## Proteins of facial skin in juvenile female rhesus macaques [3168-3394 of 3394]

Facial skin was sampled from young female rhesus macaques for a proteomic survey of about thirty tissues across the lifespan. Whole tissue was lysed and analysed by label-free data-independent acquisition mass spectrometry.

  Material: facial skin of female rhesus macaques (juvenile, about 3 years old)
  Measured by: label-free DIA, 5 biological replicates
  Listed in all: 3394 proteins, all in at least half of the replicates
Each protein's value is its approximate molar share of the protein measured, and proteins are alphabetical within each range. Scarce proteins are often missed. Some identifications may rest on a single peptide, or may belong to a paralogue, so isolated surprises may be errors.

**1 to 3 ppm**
  A0A0H4LDV5 (Immunglobulin light chain variable region)
  A0A1D5Q197
  A0A1D5Q2D7
  A0A1D5Q4R2
  A0A1D5Q547
  A0A1D5Q6A8
  A0A1D5Q6V5
  A0A1D5Q7G4
  A0A1D5QAY6
  A0A1D5QB33
  A0A1D5QBP0
  A0A1D5QDY6
  A0A1D5QE57
  A0A1D5QFG2
  A0A1D5QFW4
  A0A1D5QIQ3
  A0A1D5QK63
  A0A1D5QLK0
  A0A1D5QLY0
  A0A1D5QM68
  A0A1D5QN08
  A0A1D5QNU0
  A0A1D5QNV5
  A0A1D5QQL8
  A0A1D5QSP8
  A0A1D5QTA7
  A0A1D5QV07
  A0A1D5QVC7
  A0A1D5QVF3
  A0A1D5R044
  A0A1D5R216
  A0A1D5R289
  A0A1D5R3J7
  A0A1D5R645
  A0A1D5R6U2
  A0A1D5R7A2
  A0A1D5RDT9
  A0A1D5RFA2
  A0A1D5RFP2
  A0A1D5RG25
  A0A1D5RHG2
  A0A1D5RJY7
  A0A1I7Q462
  A8CZ27 (Coagulation factor IX)
  AARS2 (Alanine--tRNA ligase) [A0A1D5R8S5]
  ABCD3 (ATP-binding cassette sub-family D member 3) [A0A1D5QNR9]
  ACTR10 (Actin related protein 10) [F7E2U8]
  ADIC (Complement C1q subcomponent subunit A) [A0A3B0INW9]
  AFAP1L2 (Actin filament-associated protein 1-like 2) [A0A1D5RGB8]
  AHCTF1 (AT-hook containing transcription factor 1) [F7FYF6]
  AKAP1 (A-kinase anchor protein 1, mitochondrial) [A0A1D5Q5M8]
  AMPD2 (AMP deaminase) [F6VKG7]
  AP1M2 (AP-1 complex subunit mu-2) [H9H3V4]
  AQP3 (Aquaporin-3) [F7EHP2]
  ARHGAP17 (Rho GTPase-activating protein 17) [A0A1D5Q9C2]
  ARHGAP25 (Rho GTPase activating protein 25) [F6TKS0]
  ARHGEF10L (Rho guanine nucleotide exchange factor 10-like protein) [F7G3F1]
  ARHGEF12 (Rho guanine nucleotide exchange factor 12) [A0A1D5Q9F3]
  ARHGEF7 (Rho guanine nucleotide exchange factor 7) [F7HJW1]
  ATG5 (Autophagy protein 5) [F7CGZ3]
  BCL10 (B-cell lymphoma/leukemia 10) [F6TY58]
  BICD2 (BICD cargo adaptor 2) [F6QN54]
  BPHL (Biphenyl hydrolase like) [F6THD9]
  BRAF (non-specific serine/threonine protein kinase) [A0A1D5Q9W4]
  BRCC3 (Lys-63-specific deubiquitinase) [A0A1D5QCP2]
  BTAF1 (B-TFIID TATA-box binding protein associated factor 1) [A0A1D5Q9F4]
  C4BPB (Complement component 4 binding protein beta) [F6XIH5]
  CAMK2G (calcium/calmodulin-dependent protein kinase) [A0A1D5RJS6]
  CCDC47 (PAT complex subunit CCDC47) [F7AHG4]
  COMMD10 (COMM domain containing 10) [A0A1D5QAE9]
  COMMD2 (COMM domain containing 2) [F6XXB1]
  CORO2B (Coronin) [A0A1D5QB73]
  COX19 (Cytochrome c oxidase assembly protein COX19) [F7EQM3]
  CPSF2 (Cleavage and polyadenylation specificity factor subunit 2) [F6YTM3]
  CPT2 (Carnitine O-palmitoyltransferase 2, mitochondrial) [F6SJN6]
  DCTPP1 (dCTP pyrophosphatase 1) [A0A1D5QTQ8]
  DDR2 (Discoidin domain-containing receptor 2) [A0A1D5Q156]
  DIAPH1 (Protein diaphanous homolog 1) [F6S188]
  DNAJC13 (DnaJ heat shock protein family (Hsp40) member C13) [A0A1D5Q805]
  DOCK11 (Dedicator of cytokinesis 11) [F7D203]
  DOP1B (DOP1 leucine zipper like protein B) [F6RG65]
  EGK_00477 (VWFA domain-containing protein) [G7MI13]
  EGK_02980 (Heme oxygenase 1) [G7N3P9]
  EGK_03515 (Tyrosine--tRNA ligase) [G7N6P1]
  EGK_06745 (Malic enzyme) [G7NBE4]
  EGK_07614 (Ubiquitin-conjugating enzyme E2 R2) [F7FA12]
  EGK_10180 (Deoxyribonuclease-2-alpha) [G7NLB9]
  EGK_13616 (General transcription factor II-I) [G7MP17]
  EGK_16534 (Spliceosome-associated protein CWC27 homolog) [G7MU62]
  EGK_16596 (Ceramide transfer protein) [G7MUS0]
  EGK_17428 (Creatine kinase U-type, mitochondrial) [G7MX10]
  EGK_19278 (Gasdermin C) [G7N045]
  EIF2AK2 (Interferon-induced, double-stranded RNA-activated protein kinase) [A0A1D5QPP2]
  ELAC2 (Zinc phosphodiesterase ELAC protein 2) [A0A1D5Q3U7]
  EMG1 (18S rRNA (pseudouridine(1248)-N1)-methyltransferase) [F6SII9]
  ERO1A (ERO1-like protein alpha) [A0A1D5QIC4]
  EXOSC10 (Exosome complex component 10) [F6S2J3]
  F6QH48
  F6QYY5
  F6R5H2
  F6RQI7
  F6RYI5
  F6S7L7
  F6TNZ1
  F6UW16
  F6V343
  F6WAP6
  F6ZWZ7
  F7B2W8
  F7C878
  F7CLE6
  F7D7T3
  F7DQA4
  F7E1I7
  F7ERK5
  F7FKQ9
  F7GQ51
  F7GZF7
  F7H5B5
  F7HGX9
  F7HI13
  F7HIR8
  F7HQM6
  F7HRB8
  FYTTD1 (UAP56-interacting factor) [H9H359]
  GABARAPL2 (Gamma-aminobutyric acid receptor-associated protein-like 2) [F6W1M5]
  GANC (Glucosidase alpha, neutral C) [F7G954]
  GAPVD1 (GTPase-activating protein and VPS9 domain-containing protein 1) [F6TBD5]
  GCDH (Glutaryl-CoA dehydrogenase, mitochondrial) [F7F1J7]
  GNPDA2 (Glucosamine-6-phosphate isomerase) [F7H603]
  GOLGA4 (Golgin A4) [A0A1D5QQ69]
  GRK2 (G protein-coupled receptor kinase) [H9FQI5]
  GSTZ1 (maleylacetoacetate isomerase) [A0A1D5QIL3]
  GTF2B (Transcription initiation factor IIB) [F7HU28]
  HAAO (3-hydroxyanthranilate 3,4-dioxygenase) [G7N9Y6]
  HPCAL1 (Hippocalcin-like protein 1) [F6ZAW8]
  HTT (Huntingtin) [F6VQZ3]
  I2CY82
  IPO4 (Importin 4) [F7EHI7]
  KIAA1217 (KIAA1217) [A0A1D5QEK5]
  KIF13B (Kinesin family member 13B) [A0A1D5Q689]
  LNPEP (Leucyl-cystinyl aminopeptidase) [F7A1I2]
  LOC698860 (SPIN-DOC-like zinc-finger domain-containing protein) [A0A1D5Q1S0]
  MAMDC2 (MAM domain-containing protein 2) [F7HRZ5]
  MB21D2 (Nucleotidyltransferase MB21D2) [A0A1D5QNN7]
  MCEE (Methylmalonyl-CoA epimerase, mitochondrial) [A0A1D5Q5W4]
  MCM4 (DNA replication licensing factor MCM4) [F6SNE5]
  MIPEP (Mitochondrial intermediate peptidase) [A0A1D5R1X3]
  MRPL19 (Large ribosomal subunit protein bL19m) [G7NAG1]
  MRPL44 (Large ribosomal subunit protein mL44) [F7HSW7]
  MRPS26 (Small ribosomal subunit protein mS26) [F6TKV6]
  MSRB3 (L-methionine (R)-S-oxide reductase) [F6TC38]
  MYCBP2 (E3 ubiquitin-protein ligase MYCBP2) [A0A1D5QMF9]
  NAA15 (N-alpha-acetyltransferase 15, NatA auxiliary subunit) [I0FGK4]
  NCKAP5L (NCK associated protein 5 like) [F7H572]
  NHERF2 (Na(+)/H(+) exchange regulatory cofactor NHE-RF) [A0A1D5QB01]
  NHLRC3 (NHL repeat-containing protein 3) [F6UX60]
  NPC1 (NPC intracellular cholesterol transporter 1) [A0A1D5Q618]
  NRAP (Nebulin-related-anchoring protein) [F7DA37]
  NUB1 (NEDD8 ultimate buster 1) [F7H5E5]
  NUDT12 (NAD-capped RNA hydrolase NUDT12) [F7H9P5]
  PDXDC1 (Pyridoxal-dependent decarboxylase domain-containing protein 1) [A0A1D5Q336]
  PIN1 (Peptidyl-prolyl cis-trans isomerase) [I2CYP4]
  PLAA (Phospholipase A-2-activating protein) [F6VW58]
  PM20D1 (N-fatty-acyl-amino acid synthase/hydrolase PM20D1) [F6TBC8]
  PPIC (Peptidyl-prolyl cis-trans isomerase) [F7BC33]
  PPM1G (protein-serine/threonine phosphatase) [A0A1D5QXU5]
  PPP2R5E (Serine/threonine-protein phosphatase 2A 56 kDa regulatory subunit) [A0A1D5QA20]
  PPP4C (Serine/threonine-protein phosphatase) [F6SRT0]
  QNG1 (Queuosine 5'-phosphate N-glycosylase/hydrolase) [F6WZW8]
  RABL3 (Rab-like protein 3) [F7GV36]
  RAD50 (DNA repair protein RAD50) [A0A1D5QY99]
  RIMOC1 (RAB7A interacting MON1-CCZ1 complex subunit 1) [A0A1D5QIG1]
  RIPK1 (Receptor-interacting serine/threonine-protein kinase 1) [F6THC2]
  RPS6KA4 (Ribosomal protein S6 kinase) [F6SDE0]
  RRP9 (U3 small nucleolar RNA-interacting protein 2) [F6PY48]
  SCARA5 (Scavenger receptor class A member 5) [G7N0S4]
  SDCBP (Syndecan binding protein) [A0A1D5RHP0]
  SEC63 (Translocation protein SEC63 homolog) [F6U4K6]
  SELENOF (Selenoprotein F) [A0A1D5R8W7]
  SERPINA6 (Corticosteroid-binding globulin) [F7F6V9]
  SHPK (Sedoheptulokinase) [F7E3K0]
  SLC12A7 (Solute carrier family 12 member 7) [A0A1D5QBE7]
  SLC44A1 (Choline transporter-like protein) [A0A1D5Q3K6]
  STAT6 (Signal transducer and activator of transcription) [G7N7E9]
  STXBP2 (Syntaxin binding protein 2) [A0A1D5R1L5]
  TACO1 (Translational activator of cytochrome c oxidase 1) [F7GT53]
  TBC1D5 (TBC1 domain family member 5) [A0A1D5Q232]
  TCN2 (Transcobalamin-2) [F7G1U8]
  TCP11L2 (T-complex 11 like 2) [F6S8U5]
  TFRC (Transferrin receptor protein 1) [F6UX47]
  TIAL1 (TIA1 cytotoxic granule associated RNA binding protein like 1) [F7BJ46]
  TMED4 (Transmembrane emp24 domain-containing protein 4) [F7H512]
  TRAPPC5 (Trafficking protein particle complex subunit 5) [G7NN93]
  TRIP12 (E3 ubiquitin-protein ligase) [A0A1D5Q1A6]
  TXN2 (Thioredoxin, mitochondrial) [G7N3Q8]
  UBTD1 (Ubiquitin domain containing 1) [F7GG97]
  USP15 (Ubiquitin carboxyl-terminal hydrolase) [F6QY64]
  VAMP7 (Vesicle-associated membrane protein 7) [F6UTB2]
  VIT (Vitrin) [A0A1D5R3R4]
  VPS18 (Vacuolar protein sorting-associated protein 18 homolog) [F7G761]
  VPS28 (Vacuolar protein sorting-associated protein 28 homolog) [F7BEJ5]
  VRK1 (Serine/threonine-protein kinase VRK1) [F7F549]
  WASH1 (WAS protein family homolog 1) [G7NAZ7]
  WASHC4 (WASH complex subunit 4) [F6YM62]
  WDR11 (WD repeat-containing protein 11) [F7ELQ5]
  XPOT (Exportin-T) [F7DBX8]
  ZCCHC8 (Zinc finger CCHC domain-containing protein 8) [H9EWJ4]

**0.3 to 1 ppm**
  A0A1D5QQD2
  A0A1D5QSD6
  A0A1D5R857
  A0A1D5RB14
  CAB39 (Calcium-binding protein 39) [F6Y0R1]
  CEP131 (Centrosomal protein 131) [A0A1D5QW03]
  DFFA (DNA fragmentation factor subunit alpha) [F7HGW2]
  EGK_11346 (Golgin B1) [G7MKI7]
  F6W422
  GBP6 (Guanylate binding protein family member 6) [F6TR70]
  MMS19 (MMS19 nucleotide excision repair protein) [A0A1D5QDM6]
  NECTIN2 (Nectin cell adhesion molecule 2) [A0A1D5R5U5]
  NR2C2AP (Nuclear receptor 2C2-associated protein) [F7G516]
  PON2 (Paraoxonase) [F7H7I7]
  RBM33 (RNA-binding protein 33) [F7E9S1]
  UEVLD (UEV and lactate/malate dehyrogenase domains) [A0A1D5QFP8]
  VPS51 (Vacuolar protein sorting-associated protein 51 homolog) [A0A1D5Q7R6]

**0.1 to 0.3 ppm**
  A0A1D5R6M4
  FBXL20 (F-box/LRR-repeat protein 2)